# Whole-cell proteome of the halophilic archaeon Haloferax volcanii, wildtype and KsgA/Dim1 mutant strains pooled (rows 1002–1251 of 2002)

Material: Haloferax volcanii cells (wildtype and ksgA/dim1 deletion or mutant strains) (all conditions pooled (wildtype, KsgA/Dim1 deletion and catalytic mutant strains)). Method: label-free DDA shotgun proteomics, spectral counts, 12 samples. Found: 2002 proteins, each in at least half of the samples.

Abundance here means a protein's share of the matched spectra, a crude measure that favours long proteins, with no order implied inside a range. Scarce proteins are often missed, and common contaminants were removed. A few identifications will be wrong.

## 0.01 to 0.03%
  agl7, Low-salt glycan biosynthesis sulfotransferase Agl7
  aglG, Glucosyl-dolichyl phosphate glucuronosyltransferase
  cas5, CRISPR-associated protein Cas5
  endA, tRNA-splicing endonuclease
  glpR, HTH-type transcriptional regulator GlpR
  hdrA, Dihydrofolate reductase HdrA
  HVO_0013, KEOPS complex subunit Cgi121
  HVO_0020, ABC-type transport system ATP-binding protein (probable substrate thiamine)
  HVO_0022, ABC-type transport system periplasmic substrate-binding protein (probable substrate thiamine)
  HVO_0073, single-stranded-DNA-specific exonuclease RecJ1
  HVO_0091, PHP domain protein
  HVO_0115, 50S ribosomal protein L39e
  HVO_0156, tRNA (guanine(10),N(2))-dimethyltransferase
  HVO_0174, Uncharacterized protein
  HVO_0177, arsenate reductase (glutaredoxin)
  HVO_0211, ferredoxin (3Fe-4S)(4Fe-4S), zinc-containing
  HVO_0284, cupin 2 barrel domain protein
  HVO_0297, Tfx-type DNA-binding protein
  HVO_0303, bifunctional short chain isoprenyl diphosphate synthase
  HVO_0306, Transmembrane glycoprotein / HTH domain protein
  HVO_0331, proline dehydrogenase
  HVO_0357, ACT domain protein
  HVO_0405, Probable cell surface fusion protein HVO_0405
  HVO_0407, Uncharacterized protein
  HVO_0428, UspA domain protein
  HVO_0446, ABC-type transport system ATP-binding protein (probable substrate phosphate/phosphonate)
  HVO_0447, ABC-type transport system periplasmic substrate-binding protein (probable substrate phosphate/phosphonate)
  HVO_0474, protein-L-isoaspartate O-methyltransferase
  HVO_0475, homolog to S-adenosylmethionine-dependent methyltransferase
  HVO_0477, aminopeptidase (homolog to leucyl aminopeptidase / aminopeptidase T)
  HVO_0534, ABC-type transport system ATP-binding protein (probable substrate sugar)
  HVO_0545, HTH domain protein
  HVO_0547, Uncharacterized protein
  HVO_0566, glycoside transferase domain protein
  HVO_0579, Uncharacterized protein
  HVO_0585, probable oxidoreductase (aldo-keto reductase family protein)
  HVO_0595, MinD/ParA domain protein
  HVO_0597, OsmC family protein
  HVO_0600, ACT domain protein
  HVO_0601, homoserine dehydrogenase
  HVO_0647, GMP synthase (glutamine-hydrolyzing) subunit A
  HVO_0653, DNA-directed RNA polymerase subunit P
  HVO_0670, glutathione S-transferase
  HVO_0675, pantoate kinase
  HVO_0701, 50S ribosomal protein L42e
  HVO_0708, aminodeoxychorismate lyase
  HVO_0716, D-aminoacyl-tRNA deacylase
  HVO_0720, small CPxCG-related zinc finger protein
  HVO_0731, RnhA operon protein
  HVO_0732, ribonuclease H, type 1
  HVO_0742, Uncharacterized protein
  HVO_0754, Uncharacterized protein
  HVO_0755, homolog to NAD-dependent epimerase/dehydratase
  HVO_0757, probable oxidoreductase (aldo-keto reductase family protein)
  HVO_0760, probable glycosyltransferase, type 2
  HVO_0761, Uncharacterized protein
  HVO_0775, amidohydrolase family protein
  HVO_0781, S-adenosylmethionine hydroxide adenosyltransferase family protein
  HVO_0782, nicotinamide-nucleotide adenylyltransferase
  HVO_0829, peptidase S9 family protein
  HVO_0843, Uncharacterized protein
  HVO_0848, endonuclease III
  HVO_0878, endonuclease III
  HVO_0908, Cox cluster protein
  HVO_0916, diphthine synthase
  HVO_0931, UspA domain protein
  HVO_0937, FMN-binding domain protein
  HVO_0940, P-type transport ATPase (probable substrate copper/metal cation)
  HVO_0944, ba3-type terminal oxidase subunit II
  HVO_0962, HTH domain protein
  HVO_0965, AMP phosphorylase
  HVO_0981, NADH dehydrogenase-like complex subunit H
  HVO_1023, Uncharacterized protein
  HVO_1024, acetyl-CoA C-acetyltransferase small subunit
  HVO_1038, uracil-DNA glycosylase superfamily protein
  HVO_1043, DUF1684 family protein
  HVO_1049, PHP domain protein
  HVO_1062, phosphopantothenoylcysteine decarboxylase / phosphopantothenate--cysteine ligase
  HVO_1077, diphthamide biosynthesis protein Dph6
  HVO_1097, diaminopimelate epimerase
  HVO_1099, 2,3,4,5-tetrahydropyridine-2,6-dicarboxylate N-succinyltransferase
  HVO_1108, tRNA/rRNA pseudouridine synthase complex protein Gar1
  HVO_1142, Uncharacterized protein
  HVO_1147, probable replication complex protein RecJ2
  HVO_1165, mechanosensitive channel protein MscS
  HVO_1168, probable glycosyltransferase, type 1
  HVO_1177, CinA N-terminal domain protein
  HVO_1191, proline dehydrogenase
  HVO_1235, creatininase
  HVO_1242, Tat pathway signal protein
  HVO_1248, DUF1918 family protein
  HVO_1249, DUF54 family protein
  HVO_1286, HAD superfamily hydrolase
  HVO_1287, ThiJ/PfpI domain protein
  HVO_1296, probable adenylate kinase
  HVO_1308, 3-phosphoshikimate 1-carboxyvinyltransferase
  HVO_1311, probable oxidoreductase (short-chain dehydrogenase family)
  HVO_1313, probable S-adenosylmethionine-dependent methyltransferase
  HVO_1314, 5'-nucleotidase SurE
  HVO_1332, Uncharacterized protein
  HVO_1340, probable glycosyltransferase, type 1
  HVO_1369, DUF124 family protein
  HVO_1374, acyl-CoA synthetase
  HVO_1387, enoyl-CoA hydratase
  HVO_1388, Uncharacterized protein
  HVO_1392, 30S ribosomal protein S10b
  HVO_1393, DUF7513 domain-containing protein
  HVO_1413, probable NADH dehydrogenase
  HVO_1419, HTH-10 family transcription regulator
  HVO_1425, Uncharacterized protein
  HVO_1437, Recombinase RecA
  HVO_1443, ABC-type transport system ATP-binding protein
  HVO_1447, propionyl-CoA carboxylase carboxyltransferase component
  HVO_1452, homolog to citrate lyase beta subunit
  HVO_1470, isochorismate synthase
  HVO_1480, DUF7964 domain-containing protein
  HVO_1485, Ferritin domain protein
  HVO_1505, Uncharacterized protein
  HVO_1574, NUDIX family hydrolase
  HVO_1594, tRNA/rRNA cytosine-C5-methylase
  HVO_1595, DUF7122 domain-containing protein
  HVO_1615, ribonuclease H domain protein
  HVO_1616, UPF0361 family protein
  HVO_1619, Uncharacterized protein
  HVO_1651, ThiI-type thiouridine biosynthesis protein
  HVO_1669, fibrillarin-like rRNA/tRNA 2'-O-methyltransferase
  HVO_1681, DNA N-glycosylase
  HVO_1743, SWIM zinc finger domain protein
  HVO_1749, Uncharacterized protein
  HVO_1752, Lrp/AsnC family transcription regulator
  HVO_1803, AMMECR1 domain protein
  HVO_1821, GNAT family acetyltransferase Pat2
  HVO_1826, Uncharacterized protein
  HVO_1853, UspA domain protein
  HVO_1856, Alpha hydrolase
  HVO_1900, DUF188 family protein
  HVO_1917, acyl-CoA synthetase
  HVO_1926, SIMPL domain protein
  HVO_1931, probable GTP-binding protein EngB
  HVO_1944, Transmembrane glycoprotein / HTH domain protein
  HVO_1948, NUDIX family hydrolase
  HVO_1950, Uncharacterized protein
  HVO_1960, Uncharacterized protein
  HVO_1995, Profilin fold domain-containing protein
  HVO_2004, serine O-acetyltransferase
  HVO_2009, DUF8103 domain-containing protein
  HVO_2027, DoxX domain protein
  HVO_2032, ABC-type transport system ATP-binding protein (probable substrate sugar)
  HVO_2069, RND superfamily permease
  HVO_2126, ABC-type transport system periplasmic substrate-binding protein (probable substrate dipeptide/oligopeptide)
  HVO_2130, IclR family transcription regulator
  HVO_2131, fructose-1,6-bisphosphatase
  HVO_2150, halocyanin
  HVO_2154, phosphomethylpyrimidine synthase
  HVO_2163, ABC-type transport system ATP-binding protein
  HVO_2169, DUF7982 domain-containing protein
  HVO_2209, probable branched-chain amino acid dehydrogenase E1 component alpha subunit
  HVO_2218, Ferredoxin
  HVO_2248, Uncharacterized motility-related protein HVO_2248
  HVO_2266, Uncharacterized protein
  HVO_2271, type I site-specific deoxyribonuclease subunit RmeS
  HVO_2298, GTP cyclohydrolase 1 domain protein
  HVO_2302, UbiB family protein
  HVO_2303, Hsp20-type molecular chaperone
  HVO_2309, probable pterin-4-alpha-carbinolamine dehydratase
  HVO_2313, siroheme decarboxylase AhbB
  HVO_2327, YcgG family protein
  HVO_2328, Uncharacterized isochorismatase family protein HVO_2328
  HVO_2337, UspA domain protein
  HVO_2349, TrmB family transcription regulator
  HVO_2365, nitroreductase family protein
  HVO_2370, HAD superfamily hydrolase
  HVO_2377, ABC-type transport system permease protein (probable substrate phosphate)
  HVO_2404, glycine cleavage system protein T
  HVO_2415, DUF88 domain protein
  HVO_2416, TatD-related deoxyribonuclease
  HVO_2428, alcohol dehydrogenase
  HVO_2430, ABC-type transport system ATP-binding protein (probable substrate glutamine/glutamate/polar amino acids)
  HVO_2448, probable oxidoreductase (aldo-keto reductase family protein)
  HVO_2500, transport protein (probable substrate cationic amino acids)
  HVO_2503, kynureninase
  HVO_2528, phytoene dehydrogenase (phytoene desaturase)
  HVO_2538, alpha/beta hydrolase fold protein
  HVO_2556, ribonuclease P protein component 1
  HVO_2601, histidine triad family protein (homolog to bis(5'-nucleosyl)-tetraphosphatase)
  HVO_2616, ion channel pore / TrkA domain protein
  HVO_2618, TrkA-C domain protein
  HVO_2632, transcription elongation factor TFS
  HVO_2635, Alpha/beta hydrolase fold protein
  HVO_2671, aminotransferase class V (serine--pyruvate aminotransferase / alanine--glyoxylate aminotransferase)
  HVO_2721, amidophosphoribosyltransferase
  HVO_2727, cyclase family protein
  HVO_2746, ribosome biogenesis protein KsgA, 16S rRNA-methylating
  HVO_2767, ATP-dependent DNA helicase Dna2
  HVO_2792, uracil-DNA glycosylase superfamily protein
  HVO_2806, HTH domain protein
  HVO_2812, AstE family protein
  HVO_2851, UPF0179 family protein
  HVO_2863, DUF211 family protein
  HVO_2866, Flagella cluster protein
  HVO_2869, PadR family transcription regulator
  HVO_2892_A, homolog to NAD(P)H dehydrogenase (quinone)
  HVO_2914, Uncharacterized protein
  HVO_2919, dihydrofolate reductase
  HVO_2921, Uncharacterized protein
  HVO_2922, UPF0339 family protein
  HVO_2933, DUF8124 domain-containing protein
  HVO_2966, Uncharacterized protein
  HVO_2971, DUF8001 domain-containing protein
  HVO_2982, small CPxCG-related zinc finger protein
  HVO_3009, UspA domain protein
  HVO_A0245, HTH domain protein
  HVO_A0268, class II aldolase (homolog to L-fuculose-phosphate aldolase)
  HVO_A0307, Lrp/AsnC family transcription regulator
  HVO_A0329, 2-dehydro-3-deoxy-phosphogluconate aldolase, bacterial-type
  HVO_A0339, ABC-type transport system periplasmic substrate-binding protein (probable substrate dipeptide/oligopeptide)
  HVO_A0439, DUF2800 family protein
  HVO_A0444, DUF7964 domain-containing protein
  HVO_A0452, UspA domain protein
  HVO_A0459, Uncharacterized protein
  HVO_A0465, TetR family transcription regulator
  HVO_A0469, pirin domain protein
  HVO_A0486, hydrogenase expression/formation protein
  HVO_A0550, receiver/sensor box histidine kinase
  HVO_A0589, HxlR family transcription regulator
  HVO_A0618, flavin-dependent pyridine nucleotide oxidoreductase (homolog to coenzyme A disulfide reductase)
  HVO_A0619, Uncharacterized protein
  HVO_A0630, glyoxalase domain protein
  HVO_B0026, probable oxidoreductase (short-chain dehydrogenase family)
  HVO_B0077, DUF917 family protein
  HVO_B0078, ABC-type transport system ATP-binding protein (probable substrate dipeptide/oligopeptide)
  HVO_B0114, IclR family transcription regulator
  HVO_B0130, DUF296 family protein
  HVO_B0134, ABC-type transport system ATP-binding protein
  HVO_B0149, oleate hydratase
  HVO_B0183, YgeA family protein
  HVO_B0233, alpha-L-arabinofuranosidase
  HVO_B0256, aldehyde ferredoxin oxidoreductase
  HVO_B0324, DUF362 domain-containing protein
  HVO_C0040, site-specific DNA-methyltransferase (cytosine-specific)
  HVO_C0042, helicase domain protein
  HVO_C0057, Orc1-type DNA replication protein
  HVO_C0074, ABC-type transport system ATP-binding protein (probable substrate dipeptide/oligopeptide)
  rio1, RIO-type serine/threonine-protein kinase Rio1
  secF, Protein-export membrane protein SecF
  tatAt, Sec-independent protein translocase protein TatAt
  tatCt, Sec-independent protein translocase protein TatCt
  tmcA, tRNA(Met) cytidine acetyltransferase TmcA
  trmY, tRNA (pseudouridine(54)-N(1))-methyltransferase
  ubaA, SAMP-activating enzyme E1